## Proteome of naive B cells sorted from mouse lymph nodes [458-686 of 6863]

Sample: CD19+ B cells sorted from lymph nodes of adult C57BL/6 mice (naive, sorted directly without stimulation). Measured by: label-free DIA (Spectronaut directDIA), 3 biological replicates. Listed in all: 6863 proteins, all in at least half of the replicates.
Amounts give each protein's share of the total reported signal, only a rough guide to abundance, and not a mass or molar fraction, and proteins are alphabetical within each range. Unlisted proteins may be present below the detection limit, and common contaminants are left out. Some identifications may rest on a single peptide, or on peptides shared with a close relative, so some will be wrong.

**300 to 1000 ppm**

| Gene | Protein id | Description |
| --- | --- | --- |
| Acadl | P51174 | Long-chain specific acyl-CoA dehydrogenase, mitochondrial |
| Blvrb | Q923D2 | Flavin reductase (NADPH) |
| Chd4 | Q6PDQ2 | Chromodomain-helicase-DNA-binding protein 4 |
| Dld | O08749 | Dihydrolipoyl dehydrogenase, mitochondrial |
| Gpd2 | Q64521 | Glycerol-3-phosphate dehydrogenase, mitochondrial |
| Immt | Q8CAQ8 | MICOS complex subunit Mic60 |
| Itpr3 | P70227 | Inositol 1,4,5-trisphosphate-gated calcium channel ITPR3 |
| Nsf | P46460 | Vesicle-fusing ATPase |
| Psmb8 | P28063 | Proteasome subunit beta type-8 |
| Psmd3 | P14685 | 26S proteasome non-ATPase regulatory subunit 3 |
| Rpn2 | Q9DBG6 | Dolichyl-diphosphooligosaccharide--protein glycosyltransferase subunit 2 |
| Rtcb | Q99LF4 | RNA-splicing ligase RtcB homolog |
| Vdac1 | Q60932 | Non-selective voltage-gated ion channel VDAC1 |
| Vdac3 | Q60931 | Non-selective voltage-gated ion channel VDAC3 |

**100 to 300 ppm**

| Gene name | Protein id | Description |
| --- | --- | --- |
| Actl6a | Q9Z2N8 | Actin-like protein 6A |
| Actr8 | Q8R2S9 | Actin-related protein 8 |
| Add1 | Q9QYC0 | Alpha-adducin |
| Add3 | Q9QYB5 | Gamma-adducin |
| Aldh9a1 | Q9JLJ2 | 4-trimethylaminobutyraldehyde dehydrogenase |
| Anp32e | P97822 | Acidic leucine-rich nuclear phosphoprotein 32 family member E |
| Anxa11 | P97384 | Annexin A11 |
| Anxa7 | Q07076 | Annexin A7 |
| Ap2a1 | P17426 | AP-2 complex subunit alpha-1 |
| Arhgap17 | Q3UIA2 | Rho GTPase-activating protein 17 |
| Arhgap25 | Q8BYW1 | Rho GTPase-activating protein 25 |
| Arhgap4 | Q80Z68 | Q80Rho GTPase activating protein 4 |
| Arpc5l | Q9D898 | Actin-related protein 2/3 complex subunit 5-like protein |
| Atp1a1 | Q8VDN2 | Sodium/potassium-transporting ATPase subunit alpha-1 |
| Atp5f1c | Q91VR2 | ATP synthase F(1) complex subunit gamma, mitochondrial |
| Atp5mf | P56135 | ATP synthase F(0) complex subunit f, mitochondrial |
| Baz1b | Q9Z277 | Tyrosine-protein kinase BAZ1B |
| Bin2 | D3Z6Q9 | Bridging integrator 2 |
| Btk | P35991 | Tyrosine-protein kinase BTK |
| Bub3 | Q9WVA3 | Mitotic checkpoint protein BUB3 |
| Capn1 | O35350 | Calpain-1 catalytic subunit |
| Cat | P24270 | Catalase |
| Ccar1 | Q8CH18 | Cell division cycle and apoptosis regulator protein 1 |
| Ccar2 | Q8VDP4 | Cell cycle and apoptosis regulator protein 2 |
| Cd180 | Q62192 | CD180 antigen |
| Cd79a | P11911 | B-cell antigen receptor complex-associated protein alpha chain |
| Cdc5l | Q6A068 | Cell division cycle 5-like protein |
| Celf2 | Q9Z0H4 | CUGBP Elav-like family member 2 |
| Cmpk1 | Q9DBP5 | UMP-CMP kinase |
| Cmtr1 | Q9DBC3 | Cap-specific mRNA (nucleoside-2'-O-)-methyltransferase 1 |
| Cndp2 | Q9D1A2 | Cytosolic non-specific dipeptidase |
| Copb1 | Q9JIF7 | Coatomer subunit beta |
| Copb2 | O55029 | Coatomer subunit beta' |
| Coro1b | Q9WUM3 | Coronin-1B |
| Cox6b1 | P56391 | Cytochrome c oxidase subunit 6B1 |
| Cox6c | Q9CPQ1 | Cytochrome c oxidase subunit 6C |
| Cpne1 | Q8C166 | Copine-1 |
| Cpsf6 | Q6NVF9 | Cleavage and polyadenylation specificity factor subunit 6 |
| Crip1 | P63254 | Cysteine-rich protein 1 |
| Crlf3 | Q9Z2L7 | Cytokine receptor-like factor 3 |
| Cyfip1 | Q7TMB8 | Cytoplasmic FMR1-interacting protein 1 |
| Cyfip2 | Q5SQX6 | Cytoplasmic FMR1-interacting protein 2 |
| Dazap1 | Q9JII5 | DAZ-associated protein 1 |
| Ddost | O54734 | Dolichyl-diphosphooligosaccharide--protein glycosyltransferase 48 kDa subunit |
| Ddx24 | Q9ESV0 | ATP-dependent RNA helicase DDX24 |
| Ddx46 | Q569Z5 | Probable ATP-dependent RNA helicase DDX46 |
| Ddx6 | P54823 | Probable ATP-dependent RNA helicase DDX6 |
| Dlat | Q8BMF4 | Dihydrolipoyllysine-residue acetyltransferase component of pyruvate dehydrogenase complex, mitochondrial |
| Dnajc13 | G3X922 | G3DnaJ heat shock protein family (Hsp40) member C13 |
| Dnajc8 | Q6NZB0 | DnaJ homolog subfamily C member 8 |
| Eci1 | P42125 | Enoyl-CoA delta isomerase 1, mitochondrial |
| Eif2s1 | Q6ZWX6 | Eukaryotic translation initiation factor 2 subunit 1 |
| Eif2s3y | Q9Z0N2 | Eukaryotic translation initiation factor 2 subunit 3, Y-linked |
| Eif3b | Q8JZQ9 | Eukaryotic translation initiation factor 3 subunit B |
| Eif3c | Q8R1B4 | Eukaryotic translation initiation factor 3 subunit C |
| Erp29 | P57759 | Endoplasmic reticulum resident protein 29 |
| Esd | Q9R0P3 | S-formylglutathione hydrolase |
| Etfb | Q9DCW4 | Electron transfer flavoprotein subunit beta |
| Evl | P70429 | Ena/VASP-like protein |
| Ewsr1 | Q61545 | RNA-binding protein EWS |
| Farsb | Q9WUA2 | Phenylalanine--tRNA ligase beta subunit |
| Fasn | P19096 | Fatty acid synthase |
| Fen1 | P39749 | Flap endonuclease 1 |
| Fkbp4 | P30416 | Peptidyl-prolyl cis-trans isomerase FKBP4 |
| G6pdx | Q00612 | Glucose-6-phosphate 1-dehydrogenase X |
| Gart | Q64737 | Trifunctional purine biosynthetic protein adenosine-3 |
| Gcn1 | E9PVA8 | Stalled ribosome sensor GCN1 |
| Git2 | Q9JLQ2 | ARF GTPase-activating protein GIT2 |
| Glod4 | Q9CPV4 | Glyoxalase domain-containing protein 4 |
| Glyr1 | Q922P9 | Cytokine-like nuclear factor N-PAC |
| Gmfg | Q9ERL7 | Glia maturation factor gamma |
| Gnb1 | P62874 | Guanine nucleotide-binding protein G(I)/G(S)/G(T) subunit beta-1 |
| Got1 | P05201 | Aspartate aminotransferase, cytoplasmic |
| Gvin1 | Q80SU7 | Interferon-induced very large GTPase 1 |
| H2-Eb1 | P04230 | H-2 class II histocompatibility antigen, E-B beta chain |
| Hba | P01942 | Hemoglobin subunit alpha |
| Hdac1 | O09106 | Histone deacetylase 1 |
| Hk1 | P17710 | Hexokinase-1 |
| Hnrnph2 | P70333 | Heterogeneous nuclear ribonucleoprotein H2 |
| Hyou1 | Q9JKR6 | Hypoxia up-regulated protein 1 |
| Idh3a | Q9D6R2 | Isocitrate dehydrogenase [NAD] subunit alpha, mitochondrial |
| Ikzf3 | O08900 | Zinc finger protein Aiolos |
| Ilf2 | Q9CXY6 | Interleukin enhancer-binding factor 2 |
| Ipo5 | Q8BKC5 | Importin-5 |
| Ivd | Q9JHI5 | Isovaleryl-CoA dehydrogenase, mitochondrial |
| Kctd12 | Q6WVG3 | BTB/POZ domain-containing protein KCTD12 |
| Limd2 | Q8BGB5 | LIM domain-containing protein 2 |
| Lnpep | Q8C129 | Leucyl-cystinyl aminopeptidase |
| Lrpprc | Q6PB66 | Leucine-rich PPR motif-containing protein, mitochondrial |
| Luc7l2 | Q7TNC4 | Putative RNA-binding protein Luc7-like 2 |
| Lyn | P25911 | Tyrosine-protein kinase Lyn |
| Macf1 | Q9QXZ0 | Microtubule-actin cross-linking factor 1, isoforms 1/2/3/4 |
| Magoh | P61327 | Protein mago nashi homolog |
| Mapk1 | P63085 | Mitogen-activated protein kinase 1 |
| Mapre1 | Q61166 | Microtubule-associated protein RP/EB family member 1 |
| Mta2 | Q9R190 | Metastasis-associated protein MTA2 |
| Mthfd1 | Q922D8 | C-1-tetrahydrofolate synthase, cytoplasmic |
| Myh14 | Q6URW6 | Myosin-14 |
| Naca | P70670 | Nascent polypeptide-associated complex subunit alpha, muscle-specific form |
| Nckap1l | Q8K1X4 | Nck-associated protein 1-like |
| Ndufs1 | Q91VD9 | NADH-ubiquinone oxidoreductase 75 kDa subunit, mitochondrial |
| Nherf1 | P70441 | Na(+)/H(+) exchange regulatory cofactor NHE-RF1 |
| Nme1 | P15532 | Nucleoside diphosphate kinase A |
| Nsfl1c | Q9CZ44 | NSFL1 cofactor p47 |
| Nudt21 | Q9CQF3 | Cleavage and polyadenylation specificity factor subunit 5 |
| Nup205 | B9EJ54 | B9Nucleoporin 205 |
| Pak2 | Q8CIN4 | Serine/threonine-protein kinase PAK 2 |
| Pdcd4 | Q61823 | Programmed cell death protein 4 |
| Pdcd6ip | Q9WU78 | Programmed cell death 6-interacting protein |
| Pdha1 | P35486 | Pyruvate dehydrogenase E1 component subunit alpha, somatic form, mitochondrial |
| Pdhb | Q9D051 | Pyruvate dehydrogenase E1 component subunit beta, mitochondrial |
| Pds5a | Q6A026 | Sister chromatid cohesion protein PDS5 homolog A |
| Pfkl | P12382 | ATP-dependent 6-phosphofructokinase, liver type |
| Pgls | Q9CQ60 | 6-phosphogluconolactonase |
| Pgm2 | Q7TSV4 | Phosphopentomutase |
| Pitpna | P53810 | Phosphatidylinositol transfer protein alpha isoform |
| Pnkp | Q9JLV6 | Bifunctional polynucleotide phosphatase/kinase |
| Polr2b | Q8CFI7 | DNA-directed RNA polymerase II subunit RPB2 |
| Ppp2cb | P62715 | Serine/threonine-protein phosphatase 2A catalytic subunit beta isoform |
| Ppp3ca | P63328 | Protein phosphatase 3 catalytic subunit alpha |
| Prdx3 | P20108 | Thioredoxin-dependent peroxide reductase, mitochondrial |
| Prkar1a | Q9DBC7 | cAMP-dependent protein kinase type I-alpha regulatory subunit |
| Prmt1 | Q9JIF0 | Protein arginine N-methyltransferase 1 |
| Prpf6 | Q91YR7 | Pre-mRNA-processing factor 6 |
| Prps1 | Q9D7G0 | Ribose-phosphate pyrophosphokinase 1 |
| Psip1 | Q99JF8 | PC4 and SFRS1-interacting protein |
| Psma2 | P49722 | Proteasome subunit alpha type-2 |
| Psma5 | Q9Z2U1 | Proteasome subunit alpha type-5 |
| Psmb10 | O35955 | Proteasome subunit beta type-10 |
| Psmb2 | Q9R1P3 | Proteasome subunit beta type-2 |
| Psmb3 | Q9R1P1 | Proteasome subunit beta type-3 |
| Psmb4 | P99026 | Proteasome subunit beta type-4 |
| Psmc2 | P46471 | 26S proteasome regulatory subunit 7 |
| Psmc3 | O88685 | 26S proteasome regulatory subunit 6A |
| Psmc4 | P54775 | 26S proteasome regulatory subunit 6B |
| Psmc6 | P62334 | 26S proteasome regulatory subunit 10B |
| Psmd1 | Q3TXS7 | 26S proteasome non-ATPase regulatory subunit 1 |
| Psmd11 | Q8BG32 | 26S proteasome non-ATPase regulatory subunit 11 |
| Ptges3 | Q9R0Q7 | Prostaglandin E synthase 3 |
| Puf60 | Q3UEB3 | Poly(U)-binding-splicing factor PUF60 |
| Rab14 | Q91V41 | Ras-related protein Rab-14 |
| Ranbp2 | Q9ERU9 | E3 SUMO-protein ligase RanBP2 |
| Rars1 | Q9D0I9 | Arginine--tRNA ligase, cytoplasmic |
| Raver1 | Q9CW46 | Ribonucleoprotein PTB-binding 1 |
| Rbm25 | B2RY56 | RNA-binding protein 25 |
| Rbm3 | O89086 | RNA-binding protein 3 |
| Rhog | P84096 | Rho-related GTP-binding protein RhoG |
| Rigi | Q6Q899 | Antiviral innate immune response receptor RIG-I |
| Rpl19 | P84099 | Large ribosomal subunit protein eL19 |
| Rpl21 | O09167 | Large ribosomal subunit protein eL21 |
| Rpl27a | P14115 | Large ribosomal subunit protein uL15 |
| Rpl28 | P41105 | Large ribosomal subunit protein eL28 |
| Rpl31 | P62900 | Large ribosomal subunit protein eL31 |
| Rpl35a | O55142 | Large ribosomal subunit protein eL33 |
| Rpl9 | P51410 | Large ribosomal subunit protein uL6 |
| Rps10 | P63325 | Small ribosomal subunit protein eS10 |
| Rps19 | Q9CZX8 | Small ribosomal subunit protein eS19 |
| Rps21 | Q9CQR2 | Small ribosomal subunit protein eS21 |
| Rps26 | P62855 | Small ribosomal subunit protein eS26 |
| Rps28 | P62858 | Small ribosomal subunit protein eS28 |
| Sae1 | Q9R1T2 | SUMO-activating enzyme subunit 1 |
| Safb | D3YXK2 | Scaffold attachment factor B1 |
| Sars1 | P26638 | Serine--tRNA ligase, cytoplasmic |
| Sart3 | Q9JLI8 | Spliceosome associated factor 3, U4/U6 recycling protein |
| Sec31a | Q3UPL0 | Protein transport protein Sec31A |
| Selenoh | Q3UQA7 | Selenoprotein H |
| Septin1 | P42209 | Septin-1 |
| Septin7 | O55131 | Septin-7 |
| Sf1 | Q64213 | Splicing factor 1 |
| Sf3a3 | Q9D554 | Splicing factor 3A subunit 3 |
| Shmt2 | Q9CZN7 | Serine hydroxymethyltransferase, mitochondrial |
| Slc25a11 | Q9CR62 | Mitochondrial 2-oxoglutarate/malate carrier protein |
| Slc25a12 | Q8BH59 | Electrogenic aspartate/glutamate antiporter SLC25A12, mitochondrial |
| Smarca4 | Q3TKT4 | SWI/SNF-related matrix-associated actin-dependent regulator of chromatin subfamily A member 4 |
| Smarcc2 | Q6PDG5 | SWI/SNF complex subunit SMARCC2 |
| Smu1 | Q3UKJ7 | WD40 repeat-containing protein SMU1 |
| Snrnp70 | Q62376 | U1 small nuclear ribonucleoprotein 70 kDa |
| Snrpa | Q62189 | U1 small nuclear ribonucleoprotein A |
| Snrpa1 | P57784 | U2 small nuclear ribonucleoprotein A' |
| Snrpb | P27048 | Small nuclear ribonucleoprotein-associated protein B |
| Snrpe | P62305 | Small nuclear ribonucleoprotein E |
| Srrm2 | Q8BTI8 | Serine/arginine repetitive matrix protein 2 |
| Srsf4 | Q8VE97 | Serine/arginine-rich splicing factor 4 |
| St13 | Q99L47 | Hsc70-interacting protein |
| Stk10 | O55098 | Serine/threonine-protein kinase 10 |
| Stk24 | Q99KH8 | Serine/threonine-protein kinase 24 |
| Supt5h | O55201 | Transcription elongation factor SPT5 |
| Syncrip | Q7TMK9 | Heterogeneous nuclear ribonucleoprotein Q |
| Taf15 | Q8BQ46 | Q8TAF15 RNA polymerase II, TATA box binding protein (TBP)-associated factor |
| Tars1 | Q9D0R2 | Threonine--tRNA ligase 1, cytoplasmic |
| Tcerg1 | Q8CGF7 | Transcription elongation regulator 1 |
| Thrap3 | Q569Z6 | Thyroid hormone receptor-associated protein 3 |
| Tmod3 | Q9JHJ0 | Tropomodulin-3 |
| Tomm34 | Q9CYG7 | Mitochondrial import receptor subunit TOM34 |
| Top1 | Q04750 | DNA topoisomerase 1 |
| Tor1aip1 | Q921T2 | Torsin-1A-interacting protein 1 |
| Tpr | F6ZDS4 | Nucleoprotein TPR |
| Tpt1 | P63028 | Translationally-controlled tumor protein |
| Tra2b | P62996 | Transformer-2 protein homolog beta |
| Trnt1 | Q8K1J6 | CCA tRNA nucleotidyltransferase 1, mitochondrial |
| Tsn | Q62348 | Translin |
| Twf2 | Q9Z0P5 | Twinfilin-2 |
| U2af1l4 | Q8BGJ9 | Splicing factor U2AF 26 kDa subunit |
| Ube2l3 | P68037 | Ubiquitin-conjugating enzyme E2 L3 |
| Ube2v1 | Q9CZY3 | Ubiquitin-conjugating enzyme E2 variant 1 |
| Ublcp1 | Q8BGR9 | Ubiquitin-like domain-containing CTD phosphatase 1 |
| Usp7 | Q6A4J8 | Ubiquitin carboxyl-terminal hydrolase 7 |
| Vav1 | P27870 | Proto-oncogene vav |
| Vps35 | Q9EQH3 | Vacuolar protein sorting-associated protein 35 |
| Vrk1 | Q80X41 | Serine/threonine-protein kinase VRK1 |
| Wars1 | P32921 | Tryptophan--tRNA ligase, cytoplasmic |
| Xrn2 | Q9DBR1 | 5'-3' exoribonuclease 2 |
| Ybx1 | P62960 | Y-box-binding protein 1 |
| Ywhag | P61982 | 14-3-3 protein gamma |
| Ywhah | P68510 | 14-3-3 protein eta |